Title: RAB15 (Ras-related protein Rab-15), Homo sapiens [P59190]

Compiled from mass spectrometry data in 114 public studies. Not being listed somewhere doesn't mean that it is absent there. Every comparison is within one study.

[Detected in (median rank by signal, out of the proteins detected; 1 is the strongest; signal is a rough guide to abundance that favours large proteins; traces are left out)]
  differentiated neurons: no. 71 of 3200 (1 study)
  IMR-90 cells: no. 120 of 8800 (1 study)
  temporal lobe: no. 82 of 3800 (1 study)
  NCI-H660 cells: no. 130 of 9500 (1 study)
  neuroepithelial stem cells: no. 79 of 3200 (1 study)
  induced hepatocytes: no. 110 of 5900 (1 study)
  parietal cortex: no. 100 of 3700 (1 study)
  trophectoderm-like cells: no. 220 of 8600 (1 study)
  occipital cortex: no. 150 of 3800 (1 study)
  placenta: no. 130 of 2500 (1 study)
  Merkel cell carcinoma xenograft tumor (Homo sapiens with Mus musculus): no. 280 of 11000 (1 study)
  adrenal gland: no. 160 of 3600 (1 study)
  liver metastasis: no. 240 of 7000 (1 study)
  neural stem cells: no. 260 of 8400 (2 studies, 240 to 270)
  colon goblet cells: no. 230 of 6800 (1 study)
  medulla oblongata: no. 170 of 2900 (1 study)
  aortic valve: no. 200 of 3800 (1 study)
  skin tumor: no. 280 of 6500 (1 study)
  ovary: no. 170 of 2300 (1 study)
  seminal vesicle: no. 170 of 1800 (1 study)
  tonsil: no. 190 of 2200 (1 study)
  motor cortex: no. 230 of 3000 (1 study)
  colon organoids: no. 370 of 7500 (1 study)
  SEM cells: no. 410 of 8100 (1 study)
  transplanted colon organoids: no. 320 of 4700 (1 study)
  mobilized peripheral blood CD34+ cells: no. 440 of 8300 (1 study)
  leukemic stem/progenitor cells: no. 460 of 7800 (1 study)
  iPSC-derived dopaminergic neurons: no. 510 of 8800 (1 study)
  skull: no. 320 of 3300 (1 study)
  endometrium: no. 360 of 4000 (1 study)
  anus: no. 320 of 2600 (1 study)
  brain: no. 530 of 5100 (2 studies, 160 to 910)
  exocrine pancreas parenchyma: no. 630 of 5900 (1 study)
  RPMI-8226 cells: no. 600 of 4500 (2 studies, 100 to 1100)
  left ventricle: no. 750 of 5300 (2 studies, 670 to 840)
  meninges: no. 590 of 3100 (1 study)
  appendix: no. 490 of 2000 (1 study)
  thyroid: no. 520 of 2200 (1 study)
  pancreatic stroma: no. 810 of 5300 (1 study)
  temporal cortex: no. 800 of 4800 (2 studies, 530 to 1100)
  cardiac organoids: no. 960 of 6600 (1 study)
  tear fluid: no. 630 of 2400 (2 studies, 580 to 690)
  Mast97 cells: no. 1500 of 8700 (1 study)
  hCMEC/D3 cells: no. 1200 of 5500 (2 studies, 1100 to 1300)
  KCNR cells: no. 1500 of 8700 (1 study)
  MAST109 cells: no. 1500 of 8700 (1 study)
  induced neurons: no. 1500 of 7800 (2 studies, 320 to 2600)
  aortic endothelial cells: no. 1600 of 8600 (1 study)
  brain endothelial cells: no. 1700 of 8500 (1 study)
  cardiac endothelial cells: no. 1600 of 8400 (1 study)
  kidney endothelial cells: no. 1700 of 8500 (1 study)
  blood outgrowth endothelial cells: no. 1700 of 8300 (1 study)
  liver endothelial cells: no. 1800 of 8400 (1 study)
  iPSC-derived cortical neurons: no. 1300 of 4600 (1 study)
  lung endothelial cells: no. 1900 of 8500 (1 study)
  CA1 region of hippocampus: no. 1600 of 5300 (1 study)
  HT-29 cells: no. 2000 of 8300 (2 studies, 280 to 3800)
  naive pluripotent stem cells: no. 1500 of 4300 (1 study)
  T cells: no. 1700 of 4900 (2 studies, 330 to 3000)
  hippocampus: no. 1900 of 5300 (1 study)
  blastocyst: no. 2000 of 5800 (1 study)
  fibroblasts (Homo sapiens with Human betaherpesvirus 5): no. 2200 of 6900 (1 study)
  prefrontal cortex: no. 2500 of 8500 (1 study)
  HAP1 cells: no. 2300 of 7400 (6 studies, 96 to 4600)
  fibroblasts (Homo sapiens with human cytomegalovirus): no. 2300 of 6600 (1 study)
  OPM-2 cells: no. 2700 of 8100 (1 study)
  Caco-2 cells: no. 2600 of 7100 (2 studies, 630 to 4500)
  fibroblasts: no. 2500 of 6800 (1 study)
  Calu-3 cells: no. 2900 of 7400 (2 studies, 720 to 5000)
  Calu-3 cells (Homo sapiens with Severe acute respiratory syndrome coronavirus 2): no. 2900 of 7500 (2 studies, 730 to 5000)
  HFFF-TERT fibroblasts (Homo sapiens with human cytomegalovirus): no. 2900 of 7300 (1 study)
  LP-1 cells: no. 3200 of 8100 (1 study)
  intestinal epithelial cell monolayers: no. 2600 of 5500 (1 study)
  perirhinal cortex: no. 2600 of 4900 (1 study)
  HFFF-TERT fibroblasts (Homo sapiens with Human betaherpesvirus 5): no. 3300 of 7800 (1 study)
  paraganglioma: no. 2200 of 3500 (1 study)
  induced pluripotent stem cells: no. 3400 of 8000 (8 studies, middle half 840 to 4700)
  iPSC-derived neurons: no. 3500 of 7500 (2 studies, 3400 to 3700)
  entorhinal cortex: no. 2800 of 4800 (1 study)
  renal proximal tubular epithelial cells (Homo sapiens with BK polyomavirus): no. 3900 of 7500 (1 study)
  embryonic stem cells: no. 4000 of 8300 (2 studies, 3300 to 4800)
  hippocampal graft (Homo sapiens with Mus musculus): no. 4100 of 7600 (1 study)
  BT-549 cells: no. 4000 of 7500 (1 study)
  THP-1 cells: no. 3600 of 5900 (1 study)
  renal proximal tubular epithelial cells: no. 4100 of 7500 (1 study)
  HepG2 cells: no. 4700 of 8500 (3 studies, 1800 to 6000)
  mammary xenograft tumor (Homo sapiens with Mus musculus): no. 4600 of 8100 (1 study)
  Caco-2 cells (Homo sapiens with Severe acute respiratory syndrome coronavirus 2): no. 4600 of 7400 (1 study)
  urothelial cells (Homo sapiens with BK polyomavirus): no. 4700 of 7500 (1 study)
  COR-L24 cells: no. 5100 of 8500 (1 study)
  MCF7 and T47D cells: no. 4800 of 7400 (1 study)
  urothelial cells: no. 4800 of 7500 (1 study)
  embryoid bodies: no. 5900 of 9500 (1 study)
  SW1463 cells: no. 5800 of 8600 (1 study)
  BT-20 cells: no. 5600 of 8100 (1 study)

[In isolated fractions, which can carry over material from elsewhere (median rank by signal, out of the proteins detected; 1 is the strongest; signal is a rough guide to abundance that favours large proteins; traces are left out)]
  A549 cells, early endosomes (Homo sapiens with Influenza A virus): no. 140 of 7400 (1 study)
  glioblastoma cells, mitochondria-associated membranes: no. 160 of 7500 (1 study)
  A549 cells, late endosomes (Homo sapiens with Influenza A virus): no. 180 of 7200 (1 study)
  HIPEC cells, extracellular vesicles: no. 220 of 2200 (1 study)
  HEK293T cells, REEP5-positive ER membrane vesicles: no. 300 of 3700 (1 study)
  HEK293T cells, SEC61b-positive ER membrane vesicles: no. 230 of 1700 (1 study)
  HIPEC cells, extracellular vesicles (Homo sapiens with Human betaherpesvirus 5): no. 270 of 2300 (1 study)
  T47D cells, mitochondria: no. 370 of 2100 (1 study)
  U2OS cells, chromatin: no. 550 of 3600 (2 studies, 320 to 780)
  kidney tubulointerstitium, extracellular matrix-enriched fraction: no. 410 of 1500 (1 study)
  MCF-12F cells, mitochondria: no. 500 of 2100 (1 study)
  HEK293T cells, microsomes: no. 870 of 6400 (1 study)
  K562 cells, lysosomes: no. 660 of 3700 (1 study)
  MDA-MB-231 cells, mitochondria: no. 530 of 2100 (1 study)
  HEK293 cells, chromatin: no. 840 of 4500 (1 study)
  K562 cells, lysosomal insoluble fraction: no. 820 of 3600 (1 study)
  iPSC-derived cardiac fibroblast matrix, decellularized extracellular matrix: no. 1100 of 5700 (1 study)
  angular gyrus, sarkosyl-insoluble fraction: no. 1800 of 7500 (1 study)

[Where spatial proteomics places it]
  plasma membrane: A549 cells

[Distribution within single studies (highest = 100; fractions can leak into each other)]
  biliary tract cancer cell lines 100, thyroid cancer cells 87, upper aerodigestive tract cancer cell lines 84, central nervous system cancer cell lines 79, down to haematopoietic and lymphoid cancer cell lines 46
  SK-BR-3 cells 100, HCC70 cells 79, MCF7 cells 77, LCC2 cells 72, down to HCC1937 cells 51
  HCC2157 cells 100, SUM185PE cells 95, BT-549 cells 67, MDA-MB-468 cells 67, down to MDA-MB-231 cells 55
  CCRF-HSB-2 cells 100, BE-13 cells 71, COG-LL-402h cells 61, TALL-104 cells 60, down to Kasumi-10 cells 29
  fractions of HEK293T cells: REEP5-positive ER membrane vesicles 100, microsomes 31, whole 12
  fractions of HEK293T cells: SEC61b-positive ER membrane vesicles 100, microsomes 41, whole 18

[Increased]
  human neural stem cells differentiated in culture for 14 days vs human neural stem cells in culture | 14 days of differentiation (PBS) vs undifferentiated | 2.1x (n=3)
  human HEK293T cells | NDUFB10 knockout vs wild type | 1.9x (n=3)
  induced hepatocytes differentiated from human iPSCs in culture vs human induced pluripotent stem cells | induced hepatocytes vs iPSCs, both control | 1.6x (n=5)
  human hiPSC-derived Ngn2-induced neurons vs human hiPSCs | Ngn2-induced neurons (18 days) vs hiPSCs | 3.1x (n=2)
  H9 human embryonic stem cells differentiating into induced neurons by NGN2 induction | day 2 vs day 0 of neuronal differentiation | 1.4x (n=2)
  human induced pluripotent stem cells 201B7 vs human dermal fibroblasts HDF1388 in culture | iPSC 201B7 vs parental dermal fibroblasts | quantified only in iPSC (n=3)
  human induced pluripotent stem cells differentiated into keratinocytes in culture | day 17 of differentiation vs day 0 | 2.1x (n=5)
  immortalized human KM155C25 skeletal muscle satellite cells | differentiation day 3 (72 h) vs proliferating myoblasts (day -1) | 1.6x (n=3)
  immortalized human KM155C25 skeletal muscle satellite cells | differentiation day 4 (96 h) vs proliferating myoblasts (day -1) | 1.6x (n=3)
  human pancreatic ductal adenocarcinoma cells | JWJ-01-306 (5 days) vs DMSO | 1.7x (n=3)
  urothelial bladder cancer tissue from patients | stage T1 grade 2-3 vs stage Ta grade 1 tumours | 8.8x (n=6)
  urothelial bladder cancer tissue from patients | stage T2-T3 grade 3 vs stage Ta grade 1 tumours | 12x (n=6)
  tissue-engineered human veins | reconditioning with whole blood vs decellularized | 2.2x (n=15)

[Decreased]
  colon tissue of patients with metastatic colorectal cancer | primary colorectal carcinoma vs normal adjacent mucosa | 3.2x (n=4)
  embryoid bodies differentiated from human H9 embryonic stem cells vs human H9 embryonic stem cells | embryoid body differentiation vs undifferentiated stem cells | 1.6x (n=3)
  embryoid bodies differentiated from human HS980 embryonic stem cells vs human HS980 embryonic stem cells | embryoid body differentiation vs undifferentiated stem cells | 1.5x (n=3)
  human HCC827 lung adenocarcinoma cells | gefitinib-resistant HCC827/GR vs parental HCC827 | quantified only in HCC827 parental (n=3)
  human KOLF2.1J iPSCs differentiated into neurons in culture | day 3 of neuronal differentiation vs undifferentiated iPSCs | 2.3x (n=5)
  human KOLF2.1J iPSCs differentiated into neurons in culture | day 10 of neuronal differentiation vs undifferentiated iPSCs | 1.7x (n=5)
  human MCF-7 breast cancer cells FACS-sorted from 3D spheroids | co-culture with neural progenitor cells vs spheroids alone | 1.3x (n=4)
  human NCI-H1944 lung adenocarcinoma cells | IFN-γ (48 h) vs no IFN-γ, both with negative control siRNA | 1.5x (n=3)
  human NCI-H1944 lung adenocarcinoma cells | IFN-γ (48 h) vs no IFN-γ, both with PTP4A1 siRNA | 1.5x (n=3)
  human OPM2 multiple myeloma cells | 100 nM carfilzomib (4 h) vs DMSO | 1.5x (n=3)
  laser-microdissected grey matter of temporal cortex from human post-mortem brain | semantic dementia vs non-demented controls | 1.7x (n=22)
  human naive pluripotent stem cells differentiated in 2D culture toward trophectoderm | 2% DMSO vs N2B27 medium without DMSO | 4.5x
  human UM-Chor1 chordoma cells expressing Cas9 | TBXT-inhibiting DARPin D4 vs control DARPin E3_5, both with non-targeting sgRNA | 1.8x (n=3)

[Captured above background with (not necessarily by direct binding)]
  anti-HA pull-downs from human cultured cells arrested in mitosis with nocodazole and treated with BI-2536 | PLK1-3HA pull-down vs control pull-down | quantified only in PLK1-3HA (n=6)

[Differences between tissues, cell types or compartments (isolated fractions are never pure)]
  Homo sapiens CD4+ T cells | membrane/organelle fraction vs cytosol, resting cells | 2.3x higher (n=3)
  Homo sapiens | immortalized HCMEC/D3 cells vs primary HBMVEC | 1.7x lower (n=3)
  human HEK293T cells expressing cleavable epitope-tagged REEP5 | microsomes vs cell lysate | 2.5x higher (n=3)
  human HEK293T cells expressing cleavable epitope-tagged SEC61b | microsomes vs cell lysate | 2.2x higher (n=3)
  Homo sapiens | MCF-7 vs HEK293 cells | 2.1x higher (n=3)

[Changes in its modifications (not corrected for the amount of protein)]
  K75 acetylation (P59190): human HAP1 cells | HDAC3 knockout with catalytically inactive HDAC3 vs wild type | 1.3x higher (n=3)